**Atp6v0d2 – V-type proton ATPase subunit d 2, Rattus norvegicus**

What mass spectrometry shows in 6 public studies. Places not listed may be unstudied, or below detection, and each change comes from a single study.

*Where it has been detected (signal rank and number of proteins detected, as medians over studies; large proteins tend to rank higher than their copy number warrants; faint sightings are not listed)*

biotube graft [#560 of 1600 (1 study)]
kidney [#2300 of 7300 (3 studies, 1300 to 4100)]
NR8383 cells [#3500 of 6000 (1 study)]
kidney tubules [#3700 of 5900 (1 study)]